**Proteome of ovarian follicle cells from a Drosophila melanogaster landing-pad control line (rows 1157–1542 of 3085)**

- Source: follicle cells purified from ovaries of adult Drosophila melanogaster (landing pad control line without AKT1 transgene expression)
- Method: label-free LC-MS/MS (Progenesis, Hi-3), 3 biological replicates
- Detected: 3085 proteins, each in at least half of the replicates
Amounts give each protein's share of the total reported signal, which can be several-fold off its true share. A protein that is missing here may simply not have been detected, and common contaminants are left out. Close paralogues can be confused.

| rank | id | protein name | abundance (ppm) |
| --- | --- | --- | --- |
| 1157 | 17530833 | sarcoplasmic calcium-binding protein, isoform A | 97 |
| 1158 | 15292539 |  | 97 |
| 1159 | 21429036 |  | 97 |
| 1160 | 28574889 | failed axon connections, isoform A | 96 |
| 1161 | 24650745 |  | 96 |
| 1162 | 21358077 | CG7611, isoform A | 96 |
| 1163 | 320542033 | Rbp1-like, isoform B | 96 |
| 1164 | 57157225 | hypothetical protein | 96 |
| 1165 | 85725104 |  | 96 |
| 1166 | 17647467 | G protein gamma 1, isoform C | 96 |
| 1167 | 28573299 | CG8791, isoform A | 96 |
| 1168 | 324096524 |  | 95 |
| 1169 | 17647665 | mitochondrial ribosomal protein L43 | 95 |
| 1170 | 21358291 | porphobilinogen synthase, isoform A | 95 |
| 1171 | 24666641 | mitochondrial ribosomal protein L21, isoform A | 95 |
| 1172 | 21355753 |  | 94 |
| 1173 | 6690788 | Short stop/Kakapo long isoform | 94 |
| 1174 | 24661864 | CG18178, isoform A | 94 |
| 1175 | 24583206 | translocation protein 1, isoform B | 94 |
| 1176 | 18859709 |  | 94 |
| 1177 | 17137242 | disc proliferation abnormal | 93 |
| 1178 | 21355389 |  | 93 |
| 1179 | 18857961 | RNA-binding motif protein 13 | 93 |
| 1180 | 240849681 |  | 93 |
| 1181 | 19920758 |  | 93 |
| 1182 | 62484300 | maternal transcript 89Ba | 93 |
| 1183 | 22324210 | eIF2B-delta protein | 93 |
| 1184 | 194859949 |  | 93 |
| 1185 | 21357095 |  | 93 |
| 1186 | 161078346 | fasciclin 1, isoform D | 92 |
| 1187 | 442623388 |  | 92 |
| 1188 | 21355925 | CG8003, isoform A | 92 |
| 1189 | 545746514 |  | 92 |
| 1190 | 20129845 | seele | 92 |
| 1191 | 24649466 | Glutamyl-prolyl-tRNA synthetase, isoform A | 92 |
| 1192 | 21356377 |  | 91 |
| 1193 | 161082987 |  | 91 |
| 1194 | 19921998 |  | 91 |
| 1195 | 557084 | ankyrin | 91 |
| 1196 | 19921536 | CG10237, isoform B | 91 |
| 1197 | 8699624 | bancal protein | 91 |
| 1198 | 24646383 |  | 91 |
| 1199 | 24582360 | x16, isoform A | 91 |
| 1200 | 21358567 | CG7946, isoform A | 91 |
| 1201 | 34042986 | UDP-GalNAc:polypeptide N-acetylgalactosaminyltransferase | 90 |
| 1202 | 17945708 |  | 90 |
| 1203 | 24581731 | CG2976, isoform A | 90 |
| 1204 | 20129731 |  | 90 |
| 1205 | 201065993 |  | 90 |
| 1206 | 194353512 |  | 90 |
| 1207 | 17137038 | peanut, isoform A | 90 |
| 1208 | 24658617 | scrawny, isoform D | 90 |
| 1209 | 146739327 | cytochrome P450 Cyp306a1 | 90 |
| 1210 | 45555767 | CG9132, isoform B | 90 |
| 1211 | 24639835 | minichromosome maintenance 3 | 90 |
| 1212 | 21483552 |  | 89 |
| 1213 | 161076333 |  | 89 |
| 1214 | 16768444 |  | 89 |
| 1215 | 161076460 | Not1, isoform C | 89 |
| 1216 | 221330126 | synaptobrevin, isoform C | 89 |
| 1217 | 78706766 | primo-1, isoform B | 89 |
| 1218 | 19921506 |  | 89 |
| 1219 | 17136742 | twins, isoform A | 89 |
| 1220 | 194909332 |  | 89 |
| 1221 | 24643081 |  | 89 |
| 1222 | 281366808 | Apoptosis-linked gene-2, isoform D | 89 |
| 1223 | 21357717 |  | 89 |
| 1224 | 45551893 | CG6904, isoform A | 89 |
| 1225 | 20130393 |  | 89 |
| 1226 | 18858057 |  | 88 |
| 1227 | 24586038 | CG17266, isoform A | 88 |
| 1228 | 161077224 | CG30118, isoform C | 88 |
| 1229 | 18857943 |  | 88 |
| 1230 | 17647695 | mitochondrial ribosomal protein L42, isoform A | 88 |
| 1231 | 17737663 | Rab8, isoform A | 88 |
| 1232 | 24585051 | sterol carrier protein X-related thiolase | 88 |
| 1233 | 17137640 | ubiquitin conjugating enzyme 10 | 88 |
| 1234 | 386765839 | tropomyosin 1, isoform Q | 88 |
| 1235 | 20129481 |  | 88 |
| 1236 | 221457930 | signal recognition particle protein 14 | 88 |
| 1237 | 221458448 | liquid facets-Related, isoform C | 88 |
| 1238 | 24653139 |  | 87 |
| 1239 | 20129445 | CG17124, isoform A | 87 |
| 1240 | 24584577 |  | 87 |
| 1241 | 19922414 | prenyl protease type I | 87 |
| 1242 | 21358539 | Neuropeptide-like precursor 2 | 87 |
| 1243 | 442623465 | G protein alpha49B, isoform J | 86 |
| 1244 | 386764048 | neuroglian, isoform G | 86 |
| 1245 | 24650943 | CG11876, isoform B | 86 |
| 1246 | 21357011 | mitochondrial ribosomal protein L50 | 86 |
| 1247 | 24662081 | variable nurse cells, isoform A | 85 |
| 1248 | 21358345 |  | 85 |
| 1249 | 148533485 |  | 85 |
| 1250 | 17136888 | RNA polymerase II elongation factor, isoform A | 85 |
| 1251 | 45553551 | groucho, isoform E | 85 |
| 1252 | 20151909 |  | 84 |
| 1253 | 20129309 | CG5177, isoform A | 84 |
| 1254 | 18543229 | nucleostemin 3 | 84 |
| 1255 | 383505562 |  | 84 |
| 1256 | 21358065 |  | 84 |
| 1257 | 119638175 |  | 84 |
| 1258 | 21464402 |  | 83 |
| 1259 | 281361869 | Actin-related protein 2/3 complex, subunit 3A, isoform C | 83 |
| 1260 | 21355457 | antimeros, isoform A | 83 |
| 1261 | 41058199 |  | 83 |
| 1262 | 21358099 | SC35, isoform B | 83 |
| 1263 | 17352461 | purity of essence, isoform A | 83 |
| 1264 | 17864608 | lethal (2) 35Df | 82 |
| 1265 | 21355683 |  | 82 |
| 1266 | 442617920 | CD98 heavy chain, isoform D | 82 |
| 1267 | 260099743 |  | 82 |
| 1268 | 25012920 | RH24570p, partial | 82 |
| 1269 | 24586301 | CG30499, isoform A | 82 |
| 1270 | 442624383 | glycogenin, isoform E | 82 |
| 1271 | 45550423 |  | 82 |
| 1272 | 24642256 |  | 82 |
| 1273 | 21356141 |  | 82 |
| 1274 | 20130051 | wicked | 82 |
| 1275 | 18447652 |  | 82 |
| 1276 | 24584968 | nucampholin | 82 |
| 1277 | 18859761 |  | 82 |
| 1278 | 19920668 | CG3702, isoform A | 81 |
| 1279 | 24664387 | mitochondrial ribosomal protein L39 | 81 |
| 1280 | 19921078 | CG5168, isoform A | 81 |
| 1281 | 24660002 | quemao, isoform A | 81 |
| 1282 | 24653432 |  | 81 |
| 1283 | 28574941 | signal recognition particle receptor beta, isoform A | 81 |
| 1284 | 24649978 | CG11875, isoform A | 81 |
| 1285 | 24656245 |  | 80 |
| 1286 | 21064345 |  | 80 |
| 1287 | 24582811 | CG13392, isoform A | 80 |
| 1288 | 19920586 | Actin-related protein 2/3 complex, subunit 5, isoform A | 80 |
| 1289 | 20129649 | CG2493, isoform A | 80 |
| 1290 | 18859963 | Arginyl-tRNA synthetase | 80 |
| 1291 | 21483482 |  | 80 |
| 1292 | 19920464 |  | 80 |
| 1293 | 28317265 | AT28824p, partial | 80 |
| 1294 | 21355075 |  | 80 |
| 1295 | 17136938 | capping protein beta, isoform A | 79 |
| 1296 | 19922460 | nucleostemin 2 | 79 |
| 1297 | 78706698 | CG33722, isoform C | 79 |
| 1298 | 17136242 | kurz | 79 |
| 1299 | 442623774 | SRPK, isoform D | 79 |
| 1300 | 1575558 | GS1-like protein | 79 |
| 1301 | 24654665 | mitochondrial ribosomal protein L17, isoform A | 79 |
| 1302 | 21464370 |  | 79 |
| 1303 | 260166759 |  | 79 |
| 1304 | 18079297 | hexokinase A, isoform A | 79 |
| 1305 | 21356979 | CG1910, isoform A | 78 |
| 1306 | 20130217 |  | 78 |
| 1307 | 10716148 | IAP-associated factor VIAF1 | 78 |
| 1308 | 27820049 | GH27092p, partial | 78 |
| 1309 | 442632730 | lethal (3) 72Dn, isoform B | 78 |
| 1310 | 24639218 | eIF2B-epsilon, isoform A | 78 |
| 1311 | 24762790 | CG3760, isoform A | 78 |
| 1312 | 17933556 | fasciclin 2, isoform A | 78 |
| 1313 | 45553239 |  | 78 |
| 1314 | 24645774 | minichromosome maintenance 5 | 78 |
| 1315 | 24651753 | fat facets, isoform A | 77 |
| 1316 | 442615675 | c12.2, isoform B | 77 |
| 1317 | 24666096 |  | 77 |
| 1318 | 24650257 |  | 77 |
| 1319 | 17864388 | coproporphyrinogen oxidase | 77 |
| 1320 | 195478705 |  | 77 |
| 1321 | 24581274 |  | 77 |
| 1322 | 85857576 |  | 77 |
| 1323 | 24658164 |  | 77 |
| 1324 | 17137580 | intronic protein 259, isoform A | 76 |
| 1325 | 442622753 | aldehyde dehydrogenase type III, isoform U | 76 |
| 1326 | 442621724 | CG1969, isoform F | 76 |
| 1327 | 17737783 | another transcription unit | 76 |
| 1328 | 24586232 |  | 76 |
| 1329 | 19920620 |  | 76 |
| 1330 | 21357321 |  | 76 |
| 1331 | 17737615 | adenosine deaminase-related growth factor A, isoform A | 76 |
| 1332 | 386763952 | pod1, isoform G | 76 |
| 1333 | 21355779 | glutathione S transferase O3 | 76 |
| 1334 | 20129257 | CG9135, isoform A | 75 |
| 1335 | 21356717 | mitochondrial ribosomal protein L55 | 75 |
| 1336 | 21357653 | widerborst, isoform C | 75 |
| 1337 | 157570 | gamma-tubulin | 75 |
| 1338 | 28574107 | CG4619, isoform A | 75 |
| 1339 | 21357311 |  | 75 |
| 1340 | 20130049 | nucleoporin 62 | 75 |
| 1341 | 1004223 | centrosome-associated zinc finger protein | 75 |
| 1342 | 28574029 |  | 75 |
| 1343 | 24644238 | CG12162, isoform B | 75 |
| 1344 | 40215783 |  | 75 |
| 1345 | 17737987 | ldlCp-related protein | 74 |
| 1346 | 21355883 | CG4825, isoform A | 74 |
| 1347 | 17647755 | super sex combs, isoform B | 74 |
| 1348 | 16768632 |  | 74 |
| 1349 | 2801517 | Prgag-pol | 74 |
| 1350 | 237858816 |  | 74 |
| 1351 | 24649844 |  | 74 |
| 1352 | 442620785 |  | 74 |
| 1353 | 17864144 | mitochondrial ribosomal protein L32 | 74 |
| 1354 | 24653061 | lachesin, isoform A | 73 |
| 1355 | 442631934 | sodium chloride cotransporter 69, isoform E | 73 |
| 1356 | 281361618 | CG31368, isoform D | 73 |
| 1357 | 21428328 |  | 73 |
| 1358 | 18921155 | lethal (1) G0289 | 73 |
| 1359 | 45554371 | lethal (1) G0193, isoform B | 72 |
| 1360 | 45555998 | CG32549, isoform A | 72 |
| 1361 | 17137584 |  | 72 |
| 1362 | 24643390 | parvin | 72 |
| 1363 | 20151921 |  | 72 |
| 1364 | 18859685 | CG11134, isoform A | 72 |
| 1365 | 18858179 |  | 72 |
| 1366 | 45549019 | dre4, isoform A | 72 |
| 1367 | 442620178 | syndapin, isoform C | 72 |
| 1368 | 24647182 |  | 72 |
| 1369 | 208612512 | cytochrome b | 72 |
| 1370 | 17647383 | elongin C, isoform B | 72 |
| 1371 | 19922456 |  | 72 |
| 1372 | 189182166 |  | 71 |
| 1373 | 17738069 | elongin B | 71 |
| 1374 | 19921484 |  | 71 |
| 1375 | 19920720 | CG3887, isoform A | 71 |
| 1376 | 24639719 | cap binding protein 80, isoform A | 71 |
| 1377 | 24583515 | Dpy-30-like 1 | 70 |
| 1378 | 372466681 |  | 70 |
| 1379 | 24659809 | Diazepam-binding inhibitor, isoform A | 70 |
| 1380 | 533112525 |  | 70 |
| 1381 | 24666486 | CG6852, isoform A | 70 |
| 1382 | 125863292 | glutathione synthetase | 70 |
| 1383 | 418207474 | aubergine, partial | 70 |
| 1384 | 131613 | Trifunctional purine biosynthetic protein adenosine-3 | 70 |
| 1385 | 8250181 | D-Titin | 70 |
| 1386 | 20129085 | lethal (1) G0004 | 70 |
| 1387 | 311724 |  | 70 |
| 1388 | 24662404 | CG43693, isoform A | 70 |
| 1389 | 19922238 |  | 70 |
| 1390 | 156955 | adenine phosphoribosyltransferase (EC 2.4.2.7) | 70 |
| 1391 | 442630534 | CG10289, isoform D | 70 |
| 1392 | 526253115 |  | 69 |
| 1393 | 17933688 | dynamitin | 69 |
| 1394 | 18859973 | CG9099, isoform A | 69 |
| 1395 | 24645921 | merry-go-round | 69 |
| 1396 | 24652561 |  | 69 |
| 1397 | 17136666 | dead box protein 73D | 69 |
| 1398 | 24581865 | polypeptide GalNAc transferase 5, isoform A | 69 |
| 1399 | 24664029 | endosulfine, isoform A | 69 |
| 1400 | 201065637 |  | 68 |
| 1401 | 20129317 | CG5973, isoform C | 68 |
| 1402 | 21355187 |  | 68 |
| 1403 | 28574573 |  | 68 |
| 1404 | 17933696 | SRY interacting protein 1 | 68 |
| 1405 | 28571523 | rheb, isoform A | 68 |
| 1406 | 21355135 |  | 68 |
| 1407 | 45550701 | CG1041, isoform A | 68 |
| 1408 | 28573195 | CG1091, isoform B | 68 |
| 1409 | 24649043 |  | 68 |
| 1410 | 24660903 | CG13667, isoform A | 68 |
| 1411 | 45552675 | P-element somatic inhibitor, isoform C | 68 |
| 1412 | 28317089 | LP07155p, partial | 68 |
| 1413 | 17738005 | mitochondrial ribosomal protein S33 | 68 |
| 1414 | 221330176 |  | 68 |
| 1415 | 24583607 | arginine methyltransferase 8 | 68 |
| 1416 | 281365700 | logjam, isoform D | 67 |
| 1417 | 18860095 | mRNA-capping-enzyme | 67 |
| 1418 | 28573949 | shrub | 67 |
| 1419 | 18859687 | CG11151, isoform A | 67 |
| 1420 | 24655228 | poly U binding factor 68kD, isoform A | 67 |
| 1421 | 1054723 | vasa | 67 |
| 1422 | 19528295 |  | 66 |
| 1423 | 24647855 |  | 66 |
| 1424 | 429892412 | armitage | 66 |
| 1425 | 377520181 |  | 66 |
| 1426 | 161077744 | CG34348, isoform A | 66 |
| 1427 | 21356291 |  | 66 |
| 1428 | 161078688 | without children, isoform B | 66 |
| 1429 | 19922924 |  | 66 |
| 1430 | 28557621 |  | 66 |
| 1431 | 21358217 |  | 66 |
| 1432 | 17647155 | amphiphysin, isoform A | 66 |
| 1433 | 190684736 |  | 65 |
| 1434 | 442632632 | brahma, isoform E | 65 |
| 1435 | 442620064 | Signal-transducer and activator of transcription protein at 92E, isoform K | 65 |
| 1436 | 24651554 | alkaline phosphatase 4, isoform A | 65 |
| 1437 | 15292573 |  | 65 |
| 1438 | 21406654 |  | 65 |
| 1439 | 19921984 | elongator complex protein 2 | 65 |
| 1440 | 17647689 | mitochondrial ribosomal protein S35 | 65 |
| 1441 | 24585880 |  | 65 |
| 1442 | 24580669 |  | 65 |
| 1443 | 17137126 | crooked neck | 65 |
| 1444 | 20129357 |  | 65 |
| 1445 | 24659451 | CG8368, isoform A | 64 |
| 1446 | 24639192 | vacuolar protein sorting 26 | 64 |
| 1447 | 19922556 |  | 64 |
| 1448 | 442634026 | Atox1, isoform B | 64 |
| 1449 | 161084461 | neural conserved at 73EF, isoform I | 64 |
| 1450 | 24648668 |  | 64 |
| 1451 | 21355207 | spase 22/23-subunit, isoform A | 64 |
| 1452 | 6014919 | DEAD-box helicase Dbp80 | 64 |
| 1453 | 20130383 |  | 64 |
| 1454 | 17136908 | sugarless | 64 |
| 1455 | 24666194 |  | 64 |
| 1456 | 24652022 | receptor mediated endocytosis 8 | 64 |
| 1457 | 17865642 | lola like, isoform A | 64 |
| 1458 | 24645648 | CG3999, isoform A | 64 |
| 1459 | 19921282 |  | 64 |
| 1460 | 17530793 | Cyclin-dependent kinase 7 | 64 |
| 1461 | 24642136 | topoisomerase 1, isoform A | 64 |
| 1462 | 20129979 | O-fucosyltransferase 1 | 63 |
| 1463 | 24658169 |  | 63 |
| 1464 | 45549277 | Calmodulin-binding protein related to a Rab3 GDP/GTP exchange protein, isoform A | 63 |
| 1465 | 28573035 | CG10038, isoform A | 63 |
| 1466 | 386765274 | alpha-Esterase-5, isoform B | 63 |
| 1467 | 4678959 |  | 63 |
| 1468 | 19920866 | CG11266, isoform B | 63 |
| 1469 | 19920366 | Ssu72 ortholog, isoform A | 63 |
| 1470 | 24585626 | lethal (2) k14505, isoform A | 63 |
| 1471 | 28572011 | janus A, isoform A | 63 |
| 1472 | 19921778 | spenito, isoform B | 63 |
| 1473 | 24666840 |  | 63 |
| 1474 | 19922278 |  | 63 |
| 1475 | 17737655 | karyopherin alpha1 | 63 |
| 1476 | 19921584 | Actin-related protein 2/3 complex, subunit 2 | 63 |
| 1477 | 24649486 | LSm3, isoform A | 63 |
| 1478 | 261824070 |  | 62 |
| 1479 | 17647521 | heat shock protein 27 | 62 |
| 1480 | 45554910 | casein kinase II beta subunit, isoform E | 62 |
| 1481 | 24585516 |  | 62 |
| 1482 | 281363112 | withered, isoform C | 62 |
| 1483 | 21357797 | myofilin, isoform B | 62 |
| 1484 | 19920472 |  | 62 |
| 1485 | 24651477 | prolyl-4-hydroxylase-alpha PV | 62 |
| 1486 | 24641119 |  | 62 |
| 1487 | 24651728 | nero | 62 |
| 1488 | 20128977 |  | 61 |
| 1489 | 221330959 | CG7546, isoform D | 61 |
| 1490 | 442622538 | klaroid, isoform A | 61 |
| 1491 | 1027513 | DNA polymerase delta | 61 |
| 1492 | 17933694 | HMG coenzyme A synthase, isoform A | 61 |
| 1493 | 19921076 | replication factor C subunit 3 | 61 |
| 1494 | 17864148 | gamma-coatomer protein, isoform A | 61 |
| 1495 | 17945135 |  | 61 |
| 1496 | 24638603 | host cell factor, isoform A | 61 |
| 1497 | 21356589 |  | 61 |
| 1498 | 385719244 |  | 61 |
| 1499 | 16769814 |  | 61 |
| 1500 | 19921680 | CG7845, isoform A | 60 |
| 1501 | 313661535 |  | 60 |
| 1502 | 28574933 |  | 60 |
| 1503 | 116007806 | CG5946, isoform C | 60 |
| 1504 | 20129261 | Actin-related protein 2/3 complex, subunit 4 | 60 |
| 1505 | 21355871 |  | 60 |
| 1506 | 16197903 |  | 60 |
| 1507 | 24666648 | nessy, isoform A | 60 |
| 1508 | 21355085 | GTPase indispensable for equal segregation of chromosomes | 60 |
| 1509 | 386769846 | CG17323, isoform B | 60 |
| 1510 | 24646802 | RNA polymerase II 15kD subunit, isoform A | 59 |
| 1511 | 66773022 |  | 59 |
| 1512 | 19923046 | 312, isoform A | 59 |
| 1513 | 221379202 | falafel, isoform B | 59 |
| 1514 | 19921728 | CG11107, isoform A | 59 |
| 1515 | 281359572 | CG11148, isoform G | 59 |
| 1516 | 281365892 | CG5021, isoform C | 59 |
| 1517 | 17737737 | HEM-protein | 59 |
| 1518 | 17864456 | spinster, isoform D | 59 |
| 1519 | 24641134 | CG1637, isoform B | 59 |
| 1520 | 21357339 |  | 58 |
| 1521 | 17136332 | mago nashi | 58 |
| 1522 | 544735062 |  | 58 |
| 1523 | 17647589 | little imaginal discs, isoform A | 58 |
| 1524 | 16768410 |  | 58 |
| 1525 | 19922526 | glutathione S transferase E1 | 58 |
| 1526 | 45555120 | yolkless, isoform B | 57 |
| 1527 | 24647162 | Ataxin-2, isoform B | 57 |
| 1528 | 17137706 | 6-phosphofructo-2-kinase, isoform G | 57 |
| 1529 | 24644197 |  | 57 |
| 1530 | 1405882 | metallopeptidase | 57 |
| 1531 | 19921400 | lethal (2) 35Di, isoform A | 57 |
| 1532 | 545479179 |  | 57 |
| 1533 | 17647873 | roadblock | 57 |
| 1534 | 24580923 |  | 57 |
| 1535 | 18859665 | CG11092, isoform A | 57 |
| 1536 | 19920710 | synthesis of cytochrome c oxidase | 57 |
| 1537 | 45552124 | AP-1gamma, isoform C | 56 |
| 1538 | 17738001 | bicoid interacting protein 1 | 56 |
| 1539 | 21357545 | dicarboxylate carrier 1, isoform A | 56 |
| 1540 | 281364638 | PDGF- and VEGF-receptor related, isoform J | 56 |
| 1541 | 16767954 |  | 56 |
| 1542 | 21355181 |  | 56 |